# Protein content of primary human hepatocytes exposed to DMSO vehicle [1-270 of 1620]

Primary human hepatocytes were cultured with dimethyl sulfoxide (DMSO) alone for 48 hours. They are the solvent controls in a study of chlordecone, a persistent organochlorine insecticide once used on banana plantations, and chlordecol, its reduced phase I metabolite formed in the liver. The whole-cell lysates were analysed by label-free proteomics.

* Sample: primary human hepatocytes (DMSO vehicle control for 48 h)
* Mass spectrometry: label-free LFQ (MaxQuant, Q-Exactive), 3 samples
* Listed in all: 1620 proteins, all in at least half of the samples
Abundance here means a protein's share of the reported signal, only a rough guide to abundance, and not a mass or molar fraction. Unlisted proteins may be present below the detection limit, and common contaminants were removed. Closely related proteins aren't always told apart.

* ADH1B (All-trans-retinol dehydrogenase [NAD(+)] ADH1B)  2.8%
* GSTA1 (Glutathione S-transferase A1)  2.3%
* ADH4 (All-trans-retinol dehydrogenase [NAD(+)] ADH4)  2.2%
* AKR1C2 (Aldo-keto reductase family 1 member C2)  1.8%
* GAPDH (Glyceraldehyde-3-phosphate dehydrogenase)  1.7%
* ALDOB (Fructose-bisphosphate aldolase B)  1.7%
* ACTG1 (Actin, cytoplasmic 2)  1.7%
* CPS1 (Carbamoyl-phosphate synthase [ammonia], mitochondrial)  1.2%
* EEF1A1/EEF1A1P5/EEF1A2 (Elongation factor 1-alpha 1)  1.1%
* GLUD1 (Glutamate dehydrogenase 1, mitochondrial)  1.1%
* PEBP1 (Phosphatidylethanolamine-binding protein 1)  1.1%
* CES1 (Liver carboxylesterase 1)  1.1%
* ALDH1A1 (Aldehyde dehydrogenase 1A1)  1%
* SOD2 (Superoxide dismutase [Mn], mitochondrial)  1%
* BHMT (Betaine--homocysteine S-methyltransferase 1)  1%
* DCXR (L-xylulose reductase)  0.89%
* AKR1C1 (Aldo-keto reductase family 1 member C1)  0.88%
* PPIA (Peptidyl-prolyl cis-trans isomerase A)  0.87%
* EPHX1 (Epoxide hydrolase 1)  0.7%
* ACAA2 (3-ketoacyl-CoA thiolase, mitochondrial)  0.69%
* LDHA (L-lactate dehydrogenase A chain)  0.64%
* SOD1 (Superoxide dismutase [Cu-Zn])  0.61%
* ENO1 (Alpha-enolase)  0.57%
* ALDH2 (Aldehyde dehydrogenase, mitochondrial)  0.57%
* FABP1 (Fatty acid-binding protein, liver)  0.57%
* GATM (Glycine amidinotransferase, mitochondrial)  0.55%
* MIF (Macrophage migration inhibitory factor)  0.52%
* ASS1 (Argininosuccinate synthase)  0.52%
* ATP5F1B (ATP synthase F(1) complex subunit beta, mitochondrial)  0.48%
* FTCD (Formimidoyltransferase-cyclodeaminase)  0.46%
* ACAT1 (Acetyl-CoA acetyltransferase, mitochondrial)  0.46%
* HSPD1 (60 kDa heat shock protein, mitochondrial)  0.45%
* ECHS1 (Enoyl-CoA hydratase, mitochondrial)  0.44%
* IDH1 (Isocitrate dehydrogenase [NADP] cytoplasmic)  0.44%
* GRHPR (Glyoxylate reductase/hydroxypyruvate reductase)  0.44%
* GOT2 (Aspartate aminotransferase, mitochondrial)  0.43%
* HADH (Hydroxyacyl-coenzyme A dehydrogenase, mitochondrial)  0.43%
* AGXT (Alanine--glyoxylate aminotransferase)  0.42%
* CAT (Catalase)  0.41%
* ADH1A (Alcohol dehydrogenase 1A)  0.41%
* HMGCS2 (Hydroxymethylglutaryl-CoA synthase, mitochondrial)  0.4%
* FBP1 (Fructose-1,6-bisphosphatase 1)  0.38%
* HSPE1 (10 kDa heat shock protein, mitochondrial)  0.38%
* TXN (Thioredoxin)  0.37%
* HPD (4-hydroxyphenylpyruvate dioxygenase)  0.37%
* TKFC (Triokinase/FMN cyclase)  0.35%
* PCK2 (Phosphoenolpyruvate carboxykinase [GTP], mitochondrial)  0.34%
* ADH1C (Alcohol dehydrogenase 1C)  0.34%
* CYB5A (Cytochrome b5)  0.32%
* ADH6 (Alcohol dehydrogenase 6)  0.32%
* ANXA6 (Annexin A6)  0.32%
* TUBB4B/TUBB4A (Tubulin beta-4B chain)  0.32%
* TSC2 (Tuberin)  0.32%
* ATP5F1A (ATP synthase F(1) complex subunit alpha, mitochondrial)  0.32%
* PRDX1 (Peroxiredoxin-1)  0.31%
* UGP2 (UTP--glucose-1-phosphate uridylyltransferase)  0.31%
* PDIA3 (Protein disulfide-isomerase A3)  0.3%
* ANXA2/ANXA2P2 (Annexin A2)  0.3%
* PRDX3 (Thioredoxin-dependent peroxide reductase, mitochondrial)  0.29%
* TUBA1B/TUBA1A/TUBA3D/… (Tubulin alpha-1B chain)  0.28%
* P4HB (Protein disulfide-isomerase)  0.28%
* TPI1 (Triosephosphate isomerase)  0.27%
* DDT/DDTL (D-dopachrome decarboxylase)  0.27%
* ABAT (4-aminobutyrate aminotransferase, mitochondrial)  0.27%
* PRDX6 (Peroxiredoxin-6)  0.26%
* ARG1 (Arginase-1)  0.26%
* SORD (Sorbitol dehydrogenase)  0.26%
* RIDA (2-iminobutanoate/2-iminopropanoate deaminase)  0.25%
* ALDH7A1 (Alpha-aminoadipic semialdehyde dehydrogenase)  0.25%
* HINT1 (Adenosine 5'-monophosphoramidase HINT1)  0.25%
* DECR1 (2,4-dienoyl-CoA reductase [(3E)-enoyl-CoA-producing], mitochondrial)  0.25%
* OTC (Ornithine transcarbamylase, mitochondrial)  0.24%
* COX5A (Cytochrome c oxidase subunit 5A, mitochondrial)  0.24%
* HSPA8 (Heat shock cognate 71 kDa protein)  0.24%
* CFL1 (Cofilin-1)  0.24%
* UGT2B7 (UDP-glucuronosyltransferase 2B7)  0.24%
* VDAC1 (Non-selective voltage-gated ion channel VDAC1)  0.24%
* UGT1A4 (UDP-glucuronosyltransferase 1A4)  0.23%
* FASN (Fatty acid synthase)  0.23%
* GPD1 (Glycerol-3-phosphate dehydrogenase [NAD(+)], cytoplasmic)  0.23%
* SHMT1 (Serine hydroxymethyltransferase, cytosolic)  0.23%
* MT2A/MT1G/MT1M (Metallothionein-2)  0.23%
* CALM3/CALM2/CALM1 (Calmodulin-3)  0.23%
* CBR1 (Carbonyl reductase [NADPH] 1)  0.22%
* KRT18 (Keratin, type I cytoskeletal 18)  0.22%
* HSP90AA1 (Heat shock protein HSP 90-alpha)  0.22%
* ALDH1L1 (Cytosolic 10-formyltetrahydrofolate dehydrogenase)  0.22%
* ALDH6A1 (Methylmalonate-semialdehyde/malonate-semialdehyde dehydrogenase [acylating], mitochondrial)  0.22%
* MDH2 (Malate dehydrogenase, mitochondrial)  0.21%
* NIPSNAP1 (Protein NipSnap homolog 1)  0.21%
* PFN1 (Profilin-1)  0.21%
* AKR1C3 (Aldo-keto reductase family 1 member C3)  0.2%
* TST (Thiosulfate sulfurtransferase)  0.2%
* ACSM2B (Acyl-coenzyme A synthetase ACSM2B, mitochondrial)  0.2%
* ETFA (Electron transfer flavoprotein subunit alpha, mitochondrial)  0.19%
* ECH1 (Delta(3,5)-Delta(2,4)-dienoyl-CoA isomerase, mitochondrial)  0.19%
* ACY1 (Aminoacylase-1)  0.19%
* MT-CO2 (Cytochrome c oxidase subunit 2)  0.19%
* PTGR1 (Prostaglandin reductase 1)  0.19%
* PRDX5 (Peroxiredoxin-5, mitochondrial)  0.19%
* GSTO1 (Glutathione S-transferase omega-1)  0.19%
* PHB1 (Prohibitin 1)  0.19%
* AKR1C4 (Aldo-keto reductase family 1 member C4)  0.18%
* GPI (Glucose-6-phosphate isomerase)  0.18%
* FH (Fumarate hydratase, mitochondrial)  0.18%
* HSD17B13 (17-beta-hydroxysteroid dehydrogenase 13)  0.18%
* GLYAT (Glycine N-acyltransferase)  0.18%
* CALR (Calreticulin)  0.18%
* TUBB2A (Tubulin beta-2A chain)  0.18%
* PCCA (Propionyl-CoA carboxylase alpha chain, mitochondrial)  0.18%
* KHK (Ketohexokinase)  0.17%
* SELENBP1 (Methanethiol oxidase)  0.17%
* HSPA1B/HSPA1A (Heat shock 70 kDa protein 1B)  0.17%
* MGST1 (Microsomal glutathione S-transferase 1)  0.17%
* SLC25A3 (Solute carrier family 25 member 3)  0.17%
* HSPB1 (Heat shock protein beta-1)  0.17%
* GNMT (Glycine N-methyltransferase)  0.16%
* AKR7A3 (Aldo-keto reductase family 7 member A3)  0.16%
* HADHB (Trifunctional enzyme subunit beta, mitochondrial)  0.16%
* MAOB (Amine oxidase [flavin-containing] B)  0.16%
* PGAM1 (Phosphoglycerate mutase 1)  0.16%
* AKR1A1 (Aldo-keto reductase family 1 member A1)  0.16%
* CA2 (Carbonic anhydrase 2)  0.16%
* ACSM2A (Acyl-coenzyme A synthetase ACSM2A, mitochondrial)  0.15%
* PHB2 (Prohibitin-2)  0.15%
* PGK1 (Phosphoglycerate kinase 1)  0.15%
* PGM1 (Phosphoglucomutase-1)  0.15%
* FAH (Fumarylacetoacetase)  0.15%
* SLC25A5 (ADP/ATP translocase 2)  0.15%
* ALDH1B1 (Aldehyde dehydrogenase X, mitochondrial)  0.15%
* LGALS4 (Galectin-4)  0.15%
* ACADSB (Short/branched chain specific acyl-CoA dehydrogenase, mitochondrial)  0.15%
* ENO3 (Beta-enolase)  0.15%
* HADHA (Trifunctional enzyme subunit alpha, mitochondrial)  0.15%
* HSPA5 (Endoplasmic reticulum chaperone BiP)  0.15%
* SDHA (Succinate dehydrogenase [ubiquinone] flavoprotein subunit, mitochondrial)  0.15%
* HSP90B1 (Endoplasmin)  0.14%
* CTSD (Cathepsin D)  0.14%
* ACADS (Short-chain specific acyl-CoA dehydrogenase, mitochondrial)  0.14%
* GBE1 (1,4-alpha-glucan-branching enzyme)  0.14%
* HAO1 (2-Hydroxyacid oxidase 1)  0.14%
* TMT1A (Thiol S-methyltransferase TMT1A)  0.14%
* ACAA1 (3-ketoacyl-CoA thiolase, peroxisomal)  0.14%
* ABHD14B (Putative protein-lysine deacylase ABHD14B)  0.14%
* ACSL1 (Long-chain-fatty-acid--CoA ligase 1)  0.14%
* TUBB8 (Tubulin beta-8 chain)  0.14%
* GLDC (Glycine dehydrogenase (decarboxylating), mitochondrial)  0.14%
* ALDH9A1 (4-trimethylaminobutyraldehyde dehydrogenase)  0.14%
* NME2/NME2P1 (Nucleoside diphosphate kinase B)  0.13%
* EHHADH (Peroxisomal bifunctional enzyme)  0.13%
* BAAT (Bile acid-CoA:amino acid N-acyltransferase)  0.13%
* BDH1 (D-beta-hydroxybutyrate dehydrogenase, mitochondrial)  0.13%
* MYH9 (Myosin-9)  0.13%
* EEF2 (Elongation factor 2)  0.13%
* SULT2A1 (Sulfotransferase 2A1)  0.13%
* MYL6 (Myosin light polypeptide 6)  0.13%
* MTHFD1 (C-1-tetrahydrofolate synthase, cytoplasmic)  0.13%
* TUBB (Tubulin beta chain)  0.13%
* AK2 (Adenylate kinase 2, mitochondrial)  0.13%
* GATD3 (Glutamine amidotransferase-like class 1 domain-containing protein 3, mitochondrial)  0.13%
* IDH2 (Isocitrate dehydrogenase [NADP], mitochondrial)  0.13%
* UGDH (UDP-glucose 6-dehydrogenase)  0.13%
* ETFB (Electron transfer flavoprotein subunit beta)  0.13%
* ECI1 (Enoyl-CoA delta isomerase 1, mitochondrial)  0.12%
* HSPA9 (Stress-70 protein, mitochondrial)  0.12%
* HSD11B1 (11-beta-hydroxysteroid dehydrogenase 1)  0.12%
* COX6B1 (Cytochrome c oxidase subunit 6B1)  0.12%
* UGT2B15 (UDP-glucuronosyltransferase 2B15)  0.12%
* PKLR (Pyruvate kinase PKLR)  0.12%
* LAP3 (Cytosol aminopeptidase)  0.12%
* FTL (Ferritin light chain)  0.12%
* CS (Citrate synthase, mitochondrial)  0.12%
* EIF5A/EIF5AL1/EIF5A2 (Eukaryotic translation initiation factor 5A-1)  0.12%
* AKR1D1 (Aldo-keto reductase family 1 member D1)  0.12%
* S100A10 (Protein S100-A10)  0.12%
* ALDH4A1 (Delta-1-pyrroline-5-carboxylate dehydrogenase, mitochondrial)  0.11%
* COX5B (Cytochrome c oxidase subunit 5B, mitochondrial)  0.11%
* PARK7 (Parkinson disease protein 7)  0.11%
* SULT1A1 (Sulfotransferase 1A1)  0.11%
* GOT1 (Aspartate aminotransferase, cytoplasmic)  0.11%
* ACOT13 (Acyl-coenzyme A thioesterase 13)  0.11%
* ATP5MF (ATP synthase F(0) complex subunit f, mitochondrial)  0.11%
* ADH5 (Alcohol dehydrogenase class-3)  0.11%
* PBLD (Phenazine biosynthesis-like domain-containing protein)  0.11%
* HGD (Homogentisate 1,2-dioxygenase)  0.11%
* SCP2 (Sterol carrier protein 2)  0.11%
* RBP4 (Retinol-binding protein 4)  0.11%
* NIT2 (Omega-amidase NIT2)  0.11%
* PRDX2 (Peroxiredoxin-2)  0.11%
* ACADM (Medium-chain specific acyl-CoA dehydrogenase, mitochondrial)  0.11%
* APOC3 (Apolipoprotein C-III)  0.1%
* SLC25A13 (Electrogenic aspartate/glutamate antiporter SLC25A13, mitochondrial)  0.1%
* SLC25A6 (ADP/ATP translocase 3)  0.1%
* PC (Pyruvate carboxylase, mitochondrial)  0.1%
* NAMPT (Nicotinamide phosphoribosyltransferase)  0.1%
* DPYS (Dihydropyrimidinase)  0.1%
* PYGL (Glycogen phosphorylase, liver form)  0.1%
* STOM (Stomatin)  0.1%
* BLVRB (Flavin reductase (NADPH))  0.1%
* C11orf54 (Ester hydrolase C11orf54)  0.1%
* MDH1 (Malate dehydrogenase, cytoplasmic)  0.1%
* SUCLG2 (Succinate--CoA ligase [GDP-forming] subunit beta, mitochondrial)  0.1%
* HSP90AB1 (Heat shock protein HSP 90-beta)  0.1%
* QDPR (Dihydropteridine reductase)  0.1%
* UQCRC1 (Cytochrome b-c1 complex subunit 1, mitochondrial)  0.099%
* PCBD1 (Pterin-4-alpha-carbinolamine dehydratase)  0.099%
* HP/HPR (Haptoglobin)  0.099%
* MAOA (Amine oxidase [flavin-containing] A)  0.099%
* DMGDH (Dimethylglycine dehydrogenase, mitochondrial)  0.099%
* ACAT2 (Acetyl-CoA acetyltransferase, cytosolic)  0.098%
* MPC2 (Mitochondrial pyruvate carrier 2)  0.098%
* BHMT2 (S-methylmethionine--homocysteine S-methyltransferase BHMT2)  0.097%
* CYC1 (Cytochrome c1, heme protein, mitochondrial)  0.097%
* HSD17B10 (3-hydroxyacyl-CoA dehydrogenase type-2)  0.097%
* AOX1 (Aldehyde oxidase)  0.096%
* GSTK1 (Glutathione S-transferase kappa 1)  0.096%
* EIF4A1 (Eukaryotic initiation factor 4A-I)  0.095%
* COX4I1 (Cytochrome c oxidase subunit 4 isoform 1, mitochondrial)  0.095%
* SHMT2 (Serine hydroxymethyltransferase, mitochondrial)  0.094%
* PSME2 (Proteasome activator complex subunit 2)  0.094%
* HSD17B6 (17-beta-hydroxysteroid dehydrogenase type 6)  0.094%
* ALDOA (Fructose-bisphosphate aldolase A)  0.093%
* FBP2 (Fructose-1,6-bisphosphatase isozyme 2)  0.092%
* MPST (3-mercaptopyruvate sulfurtransferase)  0.092%
* ATP5F1C (ATP synthase F(1) complex subunit gamma, mitochondrial)  0.091%
* PTMS (Parathymosin)  0.091%
* UQCRB (Cytochrome b-c1 complex subunit 7)  0.09%
* CNDP2 (Cytosolic non-specific dipeptidase)  0.089%
* ANXA4 (Annexin A4)  0.089%
* HSD17B4 (Peroxisomal multifunctional enzyme type 2)  0.089%
* MSN (Moesin)  0.089%
* ERP29 (Endoplasmic reticulum resident protein 29)  0.089%
* AIFM1 (Apoptosis-inducing factor 1, mitochondrial)  0.088%
* UQCRC2 (Cytochrome b-c1 complex subunit 2, mitochondrial)  0.087%
* PPIB (Peptidyl-prolyl cis-trans isomerase B)  0.087%
* RPLP1 (Large ribosomal subunit protein P1)  0.086%
* GCHFR (GTP cyclohydrolase 1 feedback regulatory protein)  0.086%
* UPB1 (Beta-ureidopropionase)  0.085%
* CMPK1 (UMP-CMP kinase)  0.085%
* CYP3A4 (Cytochrome P450 3A4)  0.084%
* REEP6 (Receptor expression-enhancing protein 6)  0.084%
* PSME1 (Proteasome activator complex subunit 1)  0.084%
* EEF1B2 (Elongation factor 1-beta)  0.084%
* GALK1 (Galactokinase)  0.084%
* MYL12B/MYL12A (Myosin regulatory light chain 12B)  0.084%
* ATP5PO (ATP synthase peripheral stalk subunit OSCP, mitochondrial)  0.083%
* HINT2 (Adenosine 5'-monophosphoramidase HINT2)  0.083%
* RPL7 (Large ribosomal subunit protein uL30)  0.083%
* CANX (Calnexin)  0.083%
* AK4 (Adenylate kinase 4, mitochondrial)  0.083%
* ECHDC2 (Enoyl-CoA hydratase domain-containing protein 2, mitochondrial)  0.083%
* HIBADH (3-hydroxyisobutyrate dehydrogenase, mitochondrial)  0.083%
* GSTZ1 (Maleylacetoacetate isomerase)  0.083%
* IVD (Isovaleryl-CoA dehydrogenase, mitochondrial)  0.082%
* COMT (Catechol O-methyltransferase)  0.081%
* ASL (Argininosuccinate lyase)  0.081%
* HMGCL (Hydroxymethylglutaryl-CoA lyase, mitochondrial)  0.081%
* TGM2 (Protein-glutamine gamma-glutamyltransferase 2)  0.08%
* RPLP2 (Large ribosomal subunit protein P2)  0.08%
* MAT1A (S-adenosylmethionine synthase isoform type-1)  0.08%
* SPTBN1 (Spectrin beta chain, non-erythrocytic 1)  0.079%
* UGT2B4 (UDP-glucuronosyltransferase 2B4)  0.079%
* MTCH2 (Mitochondrial carrier homolog 2)  0.079%
* CYP2C9 (Cytochrome P450 2C9)  0.079%
* UGT1A1 (UDP-glucuronosyltransferase 1A1)  0.079%
* KDSR (3-ketodihydrosphingosine reductase)  0.079%
* CTSB (Cathepsin B)  0.079%
* RPSA (Small ribosomal subunit protein uS2)  0.078%
* RPS12 (Small ribosomal subunit protein eS12)  0.078%
* VDAC2 (Non-selective voltage-gated ion channel VDAC2)  0.077%

The most abundant proteins are typical of mature hepatocytes: several alcohol dehydrogenases (ADH1B, ADH4, ADH1A, ADH1C, ADH6), glutathione S-transferase A1, aldolase B and liver fatty acid-binding protein. Urea cycle enzymes (CPS1, ASS1) and gluconeogenic enzymes (FBP1, PCK2) also rank high, along with betaine–homocysteine methyltransferase. Hepatocytes in culture gradually lose some liver functions, so levels may differ from those in intact liver.